## Neuropilin-1 immunoprecipitate versus control IgG pull-down from Xenopus laevis embryonic brain

Neuropilin-1 is the cell-surface receptor for Semaphorin 3A, a repulsive guidance cue that steers growing axons partly by triggering local protein synthesis in the growth cone. Endogenous Neuropilin-1 was immunoprecipitated from embryonic Xenopus laevis brain lysate and compared with a non-specific IgG pull-down. The aim was to see whether guidance receptors associate with ribosomes and RNA-binding proteins.

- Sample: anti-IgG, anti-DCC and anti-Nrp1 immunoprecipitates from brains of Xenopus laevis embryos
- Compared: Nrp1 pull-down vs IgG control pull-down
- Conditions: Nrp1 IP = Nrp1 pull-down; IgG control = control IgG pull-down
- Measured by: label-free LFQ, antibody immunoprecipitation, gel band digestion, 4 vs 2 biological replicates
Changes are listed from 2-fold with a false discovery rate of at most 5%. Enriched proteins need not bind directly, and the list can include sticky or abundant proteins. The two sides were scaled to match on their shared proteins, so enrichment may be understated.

Of 287 proteins tested, 62 were enriched.

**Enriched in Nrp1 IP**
{"gene_or_accession": "A0A1L8GCQ2", "description": "", "factor": "180x"}
{"gene_or_accession": "wdr11.L", "description": "WD repeat-containing protein 11", "factor": "86x"}
{"gene_or_accession": "upf1.S", "description": "ATP-dependent helicase RENT1", "factor": "72x"}
{"gene_or_accession": "LOC398504", "description": "LOC398504 protein", "factor": "28x"}
{"gene_or_accession": "dbn1.S", "description": "Drebrin", "factor": "24x"}
{"gene_or_accession": "actr2-b/actr2-a", "description": "Actin-related protein 2-B", "factor": "20x"}
{"gene_or_accession": "arpc2-a", "description": "Actin-related protein 2/3 complex subunit 2-A", "factor": "19x"}
{"gene_or_accession": "A0A1L8GJT8", "description": "", "factor": "18x"}
{"gene_or_accession": "A0A1L8HD42", "description": "", "factor": "17x"}
{"gene_or_accession": "cltc.S", "description": "Clathrin heavy chain", "factor": "14x"}
{"gene_or_accession": "A0A1L8F666", "description": "", "factor": "9.3x"}
{"gene_or_accession": "myo5a.S", "description": "Unconventional myosin-Va", "factor": "7.3x"}
{"gene_or_accession": "ddx39a.S", "description": "RNA helicase", "factor": "7x"}
{"gene_or_accession": "gsn", "description": "Gelsolin", "factor": "6.2x"}

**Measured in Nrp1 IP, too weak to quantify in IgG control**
{"id": "ap2b1.S", "name": "AP complex subunit beta", "replicates_detected": "4/4"}
{"id": "A0A1L8HJ71", "name": "", "replicates_detected": "4/4"}
{"id": "A0A1L8FAF7", "name": "", "replicates_detected": "4/4"}
{"id": "arpc1a-a", "name": "Actin-related protein 2/3 complex subunit 1A-A", "replicates_detected": "4/4"}
{"id": "ahcyl2.S", "name": "Adenosylhomocysteinase", "replicates_detected": "4/4"}
{"id": "arpc3-b", "name": "Actin-related protein 2/3 complex subunit 3-B", "replicates_detected": "4/4"}
{"id": "A0A1L8FZY1", "name": "", "replicates_detected": "4/4"}
{"id": "map2.S", "name": "Microtubule-associated protein", "replicates_detected": "4/4"}
{"id": "pacs1.L", "name": "Phosphofurin acidic cluster sorting protein 1 isoform X1", "replicates_detected": "4/4"}
{"id": "A0A1L8FAD2", "name": "", "replicates_detected": "4/4"}
{"id": "wdr37", "name": "WD repeat-containing protein 37", "replicates_detected": "4/4"}
{"id": "arpc2-b", "name": "Actin-related protein 2/3 complex subunit 2-B", "replicates_detected": "4/4"}
{"id": "A0A1L8EUP0", "name": "", "replicates_detected": "4/4"}
{"id": "A0A1L8I002", "name": "", "replicates_detected": "4/4"}
{"id": "tacc3.L", "name": "Tacc3 protein", "replicates_detected": "4/4"}
{"id": "scin.L", "name": "Macrophage-capping protein", "replicates_detected": "4/4"}
{"id": "capza1", "name": "F-actin-capping protein subunit alpha-1", "replicates_detected": "4/4"}
{"id": "gapvd1.L", "name": "GTPase-activating protein and VPS9 domain-containing protein 1", "replicates_detected": "4/4"}
{"id": "dlgap5.L", "name": "MGC116559 protein", "replicates_detected": "4/4"}
{"id": "rps24", "name": "Small ribosomal subunit protein eS24", "replicates_detected": "4/4"}
{"id": "ap2b1.L", "name": "AP complex subunit beta", "replicates_detected": "4/4"}
{"id": "c9_10h17orf75.L", "name": "Protein Njmu-R1", "replicates_detected": "4/4"}
{"id": "nrp1", "name": "Neuropilin-1", "replicates_detected": "4/4"}
{"id": "map1b.L", "name": "Microtubule-associated protein 1B", "replicates_detected": "4/4"}
{"id": "actr3-a", "name": "Actin-related protein 3-A", "replicates_detected": "4/4"}
{"id": "afap1.S", "name": "Actin filament-associated protein 1", "replicates_detected": "4/4"}
{"id": "Myo5", "name": "Unconventional myosin-Va", "replicates_detected": "4/4"}
{"id": "A0A1L8HGV5", "name": "", "replicates_detected": "4/4"}
{"id": "A0A1L8FHC3", "name": "", "replicates_detected": "4/4"}
{"id": "A0A1L8GDH4", "name": "", "replicates_detected": "4/4"}
{"id": "A0A1L8ESD6", "name": "", "replicates_detected": "4/4"}
{"id": "dynll1.L", "name": "Dynein light chain", "replicates_detected": "4/4"}
{"id": "LOC108701201", "name": "Actin-related protein 2/3 complex subunit", "replicates_detected": "4/4"}
{"id": "rps20.S", "name": "Small ribosomal subunit protein uS10", "replicates_detected": "4/4"}
{"id": "XB5733004.L", "name": "LOC733268 protein", "replicates_detected": "4/4"}
{"id": "cryba1.2.S", "name": "Beta-crystallin B1", "replicates_detected": "4/4"}
{"id": "clint1.S", "name": "Clathrin interactor 1 S homeolog", "replicates_detected": "4/4"}
{"id": "myo10.2.L", "name": "Myosin 10", "replicates_detected": "4/4"}
{"id": "A0A1L8H582", "name": "", "replicates_detected": "4/4"}
{"id": "spag9.S", "name": "C-Jun-amino-terminal kinase-interacting protein 4", "replicates_detected": "4/4"}
{"id": "A0A1L8FLZ2", "name": "", "replicates_detected": "4/4"}
{"id": "mgst3.L", "name": "Glutathione S-transferase 3, mitochondrial", "replicates_detected": "4/4"}
{"id": "ywhaq.L", "name": "14-3-3 protein theta", "replicates_detected": "4/4"}
{"id": "ap1m1.S", "name": "Adaptor related protein complex 1 subunit mu 1 S homeolog", "replicates_detected": "4/4"}
{"id": "necap2.L", "name": "MGC83534 protein", "replicates_detected": "4/4"}
{"id": "slc25a13.L", "name": "MGC69168 protein", "replicates_detected": "4/4"}
{"id": "ppp2cb.L", "name": "Serine/threonine-protein phosphatase", "replicates_detected": "4/4"}
{"id": "zc3h11a.S", "name": "LOC100049151 protein", "replicates_detected": "4/4"}

Subunits of the Arp2/3 actin-nucleating complex (Actr2, Arpc1a, Arpc2, Arpc3) stand out among the enriched proteins, together with the actin regulators drebrin, gelsolin and AFAP1. Clathrin heavy chain and the AP-2 beta subunit point to endocytic machinery, and UPF1 and DDX39A are RNA helicases. Enrichment over IgG does not show direct binding, because proteins can co-precipitate through larger complexes such as ribosomes or membrane vesicles.